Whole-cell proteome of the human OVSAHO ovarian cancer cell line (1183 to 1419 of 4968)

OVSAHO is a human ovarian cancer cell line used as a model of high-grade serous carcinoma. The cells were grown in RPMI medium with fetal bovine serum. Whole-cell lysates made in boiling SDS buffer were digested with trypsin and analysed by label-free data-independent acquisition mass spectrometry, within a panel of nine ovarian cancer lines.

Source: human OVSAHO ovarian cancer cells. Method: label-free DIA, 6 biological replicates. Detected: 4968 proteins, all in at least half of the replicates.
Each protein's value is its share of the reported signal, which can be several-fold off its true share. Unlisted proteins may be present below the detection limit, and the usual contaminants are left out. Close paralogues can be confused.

gene	protein name	abundance (%)	found in
SART3	Spliceosome associated factor 3, U4/U6 recycling protein	0.013	6/6
SCRIB	Protein scribble homolog	0.013	6/6
IVD	Isovaleryl-CoA dehydrogenase, mitochondrial	0.013	6/6
HUWE1	E3 ubiquitin-protein ligase HUWE1	0.013	6/6
IER3IP1	Immediate early response 3-interacting protein 1	0.013	6/6
DDX27	Probable ATP-dependent RNA helicase DDX27	0.012	6/6
SRSF2	Serine/arginine-rich splicing factor 2	0.012	6/6
DRG1	Developmentally-regulated GTP-binding protein 1	0.012	6/6
ALDH1B1	Aldehyde dehydrogenase X, mitochondrial	0.012	6/6
ALPL	Alkaline phosphatase, tissue-nonspecific isozyme	0.012	6/6
SAE1	SUMO-activating enzyme subunit 1	0.012	6/6
NCK1	SH2/SH3 adapter protein NCK1	0.012	6/6
SRPRB	Signal recognition particle receptor subunit beta	0.012	6/6
AIP	AH receptor-interacting protein	0.012	6/6
KRI1	Protein KRI1 homolog	0.012	6/6
CHD4	Chromodomain-helicase-DNA-binding protein 4	0.012	6/6
SH3GLB1	Endophilin-B1	0.012	6/6
ARHGEF2	Rho guanine nucleotide exchange factor 2	0.012	6/6
DRAP1	Dr1-associated corepressor	0.012	6/6
CCAR2	Cell cycle and apoptosis regulator protein 2	0.012	6/6
MYADM	Myeloid-associated differentiation marker	0.012	6/6
IDH3A	Isocitrate dehydrogenase [NAD] subunit alpha, mitochondrial	0.012	6/6
HGH1	Protein HGH1 homolog	0.012	6/6
GCSH	Glycine cleavage system H protein, mitochondrial	0.012	6/6
AFG3L2	Mitochondrial inner membrane m-AAA protease component AFG3L2	0.012	6/6
PGRMC2	Membrane-associated progesterone receptor component 2	0.012	6/6
GLDC	Glycine dehydrogenase (decarboxylating), mitochondrial	0.012	6/6
MLEC	Malectin	0.012	6/6
SMC5	Structural maintenance of chromosomes protein 5	0.012	6/6
PRKAA1	5'-AMP-activated protein kinase catalytic subunit alpha-1	0.012	6/6
PPIL1	Peptidyl-prolyl cis-trans isomerase-like 1	0.012	6/6
LRRC40	Leucine-rich repeat-containing protein 40	0.012	6/6
HNRNPF	Heterogeneous nuclear ribonucleoprotein F	0.012	6/6
APPL1	DCC-interacting protein 13-alpha	0.012	6/6
PIK3C2A	Phosphatidylinositol 4-phosphate 3-kinase C2 domain-containing subunit alpha	0.012	6/6
RER1	Protein RER1	0.012	6/6
TRIR	Telomerase RNA component interacting RNase	0.012	6/6
PFDN6	Prefoldin subunit 6	0.012	6/6
MAD2L1	Mitotic spindle assembly checkpoint protein MAD2A	0.012	6/6
WLS	Protein wntless homolog	0.012	6/6
PSMG1	Proteasome assembly chaperone 1	0.012	6/6
HEXB	Beta-hexosaminidase subunit beta	0.012	6/6
TBCA	Tubulin-specific chaperone A	0.012	6/6
WDR43	WD repeat-containing protein 43	0.012	6/6
ATOX1	Copper transport protein ATOX1	0.012	6/6
C8orf82	UPF0598 protein C8orf82	0.012	6/6
BACC1	BPTF-associated chromatin complex component 1	0.012	6/6
HAT1	Histone acetyltransferase type B catalytic subunit	0.012	6/6
BLMH	Bleomycin hydrolase	0.012	6/6
ARL1	ADP-ribosylation factor-like protein 1	0.012	6/6
FLOT2	Flotillin-2	0.012	6/6
RAD50	DNA repair protein RAD50	0.012	6/6
INF2	Inverted formin-2	0.012	6/6
ARF6	ADP-ribosylation factor 6	0.012	6/6
MMUT	Methylmalonyl-CoA mutase, mitochondrial	0.012	6/6
UBE2L3	Ubiquitin-conjugating enzyme E2 L3	0.012	6/6
NUP155	Nuclear pore complex protein Nup155	0.012	6/6
STK25/STK26	Serine/threonine-protein kinase 25	0.012	6/6
LBR	Delta(14)-sterol reductase LBR	0.012	6/6
GPD1L	Glycerol-3-phosphate dehydrogenase 1-like protein	0.012	6/6
NUDT3	Diphosphoinositol polyphosphate phosphohydrolase 1	0.012	6/6
NDUFC2	NADH dehydrogenase [ubiquinone] 1 subunit C2	0.012	6/6
NDUFA9	NADH dehydrogenase [ubiquinone] 1 alpha subcomplex subunit 9, mitochondrial	0.012	6/6
SRP72	Signal recognition particle subunit SRP72	0.012	6/6
MESD	LRP chaperone MESD	0.012	6/6
VAV2	Guanine nucleotide exchange factor VAV2	0.012	6/6
UBE2V2	Ubiquitin-conjugating enzyme E2 variant 2	0.012	6/6
PPCS	Phosphopantothenate--cysteine ligase	0.012	6/6
NSUN2	RNA cytosine C(5)-methyltransferase NSUN2	0.012	6/6
AP3B1	AP-3 complex subunit beta-1	0.012	6/6
GRPEL1	GrpE protein homolog 1, mitochondrial	0.012	6/6
PSMD11	26S proteasome non-ATPase regulatory subunit 11	0.012	6/6
USP9X	Ubiquitin carboxyl-terminal hydrolase 9X	0.012	6/6
PNPT1	Polyribonucleotide nucleotidyltransferase 1, mitochondrial	0.012	6/6
QPRT	Nicotinate-nucleotide pyrophosphorylase [carboxylating]	0.012	6/6
DAD1	Dolichyl-diphosphooligosaccharide--protein glycosyltransferase subunit DAD1	0.012	6/6
NRAS/KRAS	GTPase NRas	0.012	6/6
CC2D1A	Coiled-coil and C2 domain-containing protein 1A	0.012	6/6
NIT2	Omega-amidase NIT2	0.012	6/6
ASPSCR1	Tether containing UBX domain for GLUT4	0.012	6/6
EIF2A	Eukaryotic translation initiation factor 2A	0.012	6/6
NUTF2	Nuclear transport factor 2	0.012	6/6
GSN	Gelsolin	0.012	6/6
NUP205	Nuclear pore complex protein Nup205	0.012	6/6
NDUFA10	NADH dehydrogenase [ubiquinone] 1 alpha subcomplex subunit 10, mitochondrial	0.012	6/6
RTCA	RNA 3'-terminal phosphate cyclase	0.012	6/6
MRTO4	mRNA turnover protein 4 homolog	0.012	6/6
PPID	Peptidyl-prolyl cis-trans isomerase D	0.012	6/6
CHD3/CHD4	Chromodomain-helicase-DNA-binding protein 3	0.012	6/6
HACD2	Very-long-chain (3R)-3-hydroxyacyl-CoA dehydratase 2	0.012	6/6
TM9SF2	Transmembrane 9 superfamily member 2	0.012	6/6
KCTD12	BTB/POZ domain-containing protein KCTD12	0.012	6/6
TMEM43	Transmembrane protein 43	0.012	6/6
RNF213	E3 ubiquitin-protein ligase RNF213	0.012	6/6
CIRBP	Cold-inducible RNA-binding protein	0.011	6/6
UCHL1	Ubiquitin carboxyl-terminal hydrolase isozyme L1	0.011	6/6
VPS29	Vacuolar protein sorting-associated protein 29	0.011	6/6
CWF19L1	CWF19-like protein 1	0.011	6/6
QDPR	Dihydropteridine reductase	0.011	6/6
NT5C2	Cytosolic purine 5'-nucleotidase	0.011	6/6
MSH2	DNA mismatch repair protein Msh2	0.011	6/6
CAPZA2	F-actin-capping protein subunit alpha-2	0.011	6/6
HARS2	Histidine--tRNA ligase, mitochondrial	0.011	6/6
SF3A1	Splicing factor 3A subunit 1	0.011	6/6
PHF5A	PHD finger-like domain-containing protein 5A	0.011	6/6
MYBBP1A	Myb-binding protein 1A	0.011	6/6
MRI1	Methylthioribose-1-phosphate isomerase	0.011	6/6
DDX18	ATP-dependent RNA helicase DDX18	0.011	6/6
NSUN5	28S rRNA (cytosine-C(5))-methyltransferase	0.011	6/6
MCM2	DNA replication licensing factor MCM2	0.011	6/6
SPINT2	Kunitz-type protease inhibitor 2	0.011	6/6
MSH6	DNA mismatch repair protein Msh6	0.011	6/6
CISD2	CDGSH iron-sulfur domain-containing protein 2	0.011	6/6
PDLIM7	PDZ and LIM domain protein 7	0.011	6/6
ATL3	Atlastin-3	0.011	6/6
ETHE1	Persulfide dioxygenase ETHE1, mitochondrial	0.011	6/6
CYRIB	CYFIP-related Rac1 interactor B	0.011	6/6
PURA	Transcriptional activator protein Pur-alpha	0.011	6/6
HSPG2	Basement membrane-specific heparan sulfate proteoglycan core protein	0.011	6/6
PGP	Glycerol-3-phosphate phosphatase	0.011	6/6
NUDC	Nuclear migration protein nudC	0.011	6/6
LSM7	U6 snRNA-associated Sm-like protein LSm7	0.011	6/6
UROD	Uroporphyrinogen decarboxylase	0.011	6/6
MAGED2	Melanoma-associated antigen D2	0.011	6/6
PPP1CB	Serine/threonine-protein phosphatase PP1-beta catalytic subunit	0.011	6/6
COPS6	COP9 signalosome complex subunit 6	0.011	6/6
SPTBN1	Spectrin beta chain, non-erythrocytic 1	0.011	6/6
OPA1	Dynamin-like GTPase OPA1, mitochondrial	0.011	6/6
ARL8B	ADP-ribosylation factor-like protein 8B	0.011	6/6
CTNNB1	Catenin beta-1	0.011	6/6
MRPL18	Large ribosomal subunit protein uL18m	0.011	6/6
ADAR	Double-stranded RNA-specific adenosine deaminase	0.011	6/6
CRKL	Crk-like protein	0.011	6/6
ACAT2	Acetyl-CoA acetyltransferase, cytosolic	0.011	6/6
PDCD10	Programmed cell death protein 10	0.011	6/6
VBP1	Prefoldin subunit 3	0.011	6/6
CDC42	Cell division control protein 42 homolog	0.011	6/6
CCDC124	Coiled-coil domain-containing protein 124	0.011	6/6
IPO4	Importin-4	0.011	6/6
XPOT	Exportin-T	0.011	6/6
NUP85	Nuclear pore complex protein Nup85	0.011	6/6
PMPCA	Mitochondrial-processing peptidase subunit alpha	0.011	6/6
GLOD4	Glyoxalase domain-containing protein 4	0.011	6/6
BLVRA	Biliverdin reductase A	0.011	6/6
DNPEP	Aspartyl aminopeptidase	0.011	6/6
PGM3	Phosphoacetylglucosamine mutase	0.011	6/6
PPAT	Amidophosphoribosyltransferase	0.011	6/6
S100A2	Protein S100-A2	0.011	6/6
TMEM97	Sigma intracellular receptor 2	0.011	6/6
EIF2B3	Translation initiation factor eIF2B subunit gamma	0.011	6/6
ECPAS	Proteasome adapter and scaffold protein ECM29	0.011	6/6
DNMT1	DNA (cytosine-5)-methyltransferase 1	0.011	6/6
CTNNBL1	Beta-catenin-like protein 1	0.011	6/6
SUGP2	SURP and G-patch domain-containing protein 2	0.011	6/6
SLC25A22	Mitochondrial glutamate carrier 1	0.011	6/6
PES1	Pescadillo homolog	0.011	6/6
C11orf54	Ester hydrolase C11orf54	0.011	6/6
LARS2	Leucine--tRNA ligase, mitochondrial	0.011	6/6
DCTN3	Dynactin subunit 3	0.011	6/6
SRSF10	Serine/arginine-rich splicing factor 10	0.011	6/6
DNAJC8	DnaJ homolog subfamily C member 8	0.011	6/6
RBM3	RNA-binding protein 3	0.011	6/6
PYCR3	Pyrroline-5-carboxylate reductase 3	0.011	6/6
DDX19A/DDX19B	ATP-dependent RNA helicase DDX19A	0.011	6/6
WASL	Actin nucleation-promoting factor WASL	0.011	6/6
GDA	Guanine deaminase	0.011	3/6
RIC8A	Chaperone Ric-8A	0.011	6/6
SCAMP3	Secretory carrier-associated membrane protein 3	0.011	6/6
MRPL10	Large ribosomal subunit protein uL10m	0.011	6/6
CCAR1	Cell division cycle and apoptosis regulator protein 1	0.011	6/6
TRIP13	Pachytene checkpoint protein 2 homolog	0.011	6/6
GPS1	COP9 signalosome complex subunit 1	0.011	6/6
CPOX	Oxygen-dependent coproporphyrinogen-III oxidase, mitochondrial	0.011	6/6
ACSL4	Long-chain-fatty-acid--CoA ligase 4	0.011	6/6
RCN3	Reticulocalbin-3	0.011	6/6
LUC7L2	Putative RNA-binding protein Luc7-like 2	0.011	6/6
ARPC3	Actin-related protein 2/3 complex subunit 3	0.011	6/6
SLC30A1	Proton-coupled zinc antiporter SLC30A1	0.011	6/6
ZNRD2	Protein ZNRD2	0.011	6/6
CBX1	Chromobox protein homolog 1	0.011	6/6
PPP2R5D	Serine/threonine-protein phosphatase 2A 56 kDa regulatory subunit delta isoform	0.011	6/6
AQP5	Aquaporin-5	0.011	6/6
DYNC1LI1	Cytoplasmic dynein 1 light intermediate chain 1	0.011	6/6
MCMBP	Mini-chromosome maintenance complex-binding protein	0.011	6/6
MYDGF	Myeloid-derived growth factor	0.011	6/6
WDR70	WD repeat-containing protein 70	0.011	6/6
DDX50	ATP-dependent RNA helicase DDX50	0.011	6/6
AP2A1	AP-2 complex subunit alpha-1	0.011	6/6
CPSF1	Cleavage and polyadenylation specificity factor subunit 1	0.011	6/6
BCAT2	Branched-chain-amino-acid aminotransferase, mitochondrial	0.011	6/6
ATPAF1	ATP synthase mitochondrial F1 complex assembly factor 1	0.011	6/6
COPS4	COP9 signalosome complex subunit 4	0.011	6/6
KRR1	KRR1 small subunit processome component homolog	0.011	6/6
TWF1	Twinfilin-1	0.011	6/6
EIF1AX	Eukaryotic translation initiation factor 1A, X-chromosomal	0.01	6/6
HGS	Hepatocyte growth factor-regulated tyrosine kinase substrate	0.01	6/6
HIBADH	3-hydroxyisobutyrate dehydrogenase, mitochondrial	0.01	6/6
FAM162A	Protein FAM162A	0.01	6/6
DNAJA2	DnaJ homolog subfamily A member 2	0.01	6/6
NUP214	Nuclear pore complex protein Nup214	0.01	6/6
ARFGAP1	ADP-ribosylation factor GTPase-activating protein 1	0.01	6/6
UBE2Z	Ubiquitin-conjugating enzyme E2 Z	0.01	6/6
C3	Complement C3	0.01	6/6
PNN	Pinin	0.01	6/6
MRE11	Double-strand break repair protein MRE11	0.01	6/6
PSMB3	Proteasome subunit beta type-3	0.01	6/6
PTPN23	Tyrosine-protein phosphatase non-receptor type 23	0.01	6/6
PEX14	Peroxisomal membrane protein PEX14	0.01	6/6
ACSS2	Acetyl-coenzyme A synthetase, cytoplasmic	0.01	6/6
RANGAP1	Ran GTPase-activating protein 1	0.01	6/6
PPM1G	Protein phosphatase 1G	0.01	6/6
MRPL50	Large ribosomal subunit protein mL50	0.01	6/6
ARL8A/ARL8B	ADP-ribosylation factor-like protein 8A	0.01	6/6
TCEA1	Transcription elongation factor A protein 1	0.01	6/6
CSNK2A1	Casein kinase II subunit alpha	0.01	6/6
PREP	Prolyl endopeptidase	0.01	6/6
ERAL1	GTPase Era, mitochondrial	0.01	6/6
ACOT13	Acyl-coenzyme A thioesterase 13	0.01	6/6
GATD3	Glutamine amidotransferase-like class 1 domain-containing protein 3, mitochondrial	0.01	6/6
GIPC1	PDZ domain-containing protein GIPC1	0.01	6/6
F11R	Junctional adhesion molecule A	0.01	6/6
TOMM22	Mitochondrial import receptor subunit TOM22 homolog	0.01	6/6
FLOT1	Flotillin-1	0.01	6/6
TRIP6	Thyroid receptor-interacting protein 6	0.01	6/6
DLG1	Disks large homolog 1	0.01	6/6
HEXIM1	Protein HEXIM1	0.01	6/6
XPNPEP1	Xaa-Pro aminopeptidase 1	0.01	6/6
MYL9	Myosin regulatory light polypeptide 9	0.01	6/6
ERMP1	Endoplasmic reticulum metallopeptidase 1	0.01	6/6
ACBD3	Golgi resident protein GCP60	0.01	6/6
PUS1	Pseudouridylate synthase 1 homolog	0.01	6/6
CDC42BPB	Serine/threonine-protein kinase MRCK beta	0.01	6/6
CNOT10	CCR4-NOT transcription complex subunit 10	0.01	6/6
CLU	Clusterin	0.01	6/6
NAA15	N-alpha-acetyltransferase 15, NatA auxiliary subunit	0.01	6/6
SMC3	Structural maintenance of chromosomes protein 3	0.01	6/6
HNRNPH2	Heterogeneous nuclear ribonucleoprotein H2	0.01	6/6